Danio rerio f3a, Tissue factor

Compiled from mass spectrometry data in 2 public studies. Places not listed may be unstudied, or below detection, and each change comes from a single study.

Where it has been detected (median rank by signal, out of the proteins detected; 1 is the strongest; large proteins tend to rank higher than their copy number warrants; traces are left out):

PAC2 cells; no. 2700 of 6400 (1 study)
sperm; no. 3000 of 4700 (1 study)

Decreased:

day 14 (stationary phase) vs day 8 (exponential phase) [zebrafish PAC2 embryonic cell line cultured cells]: 1.8x (n=4)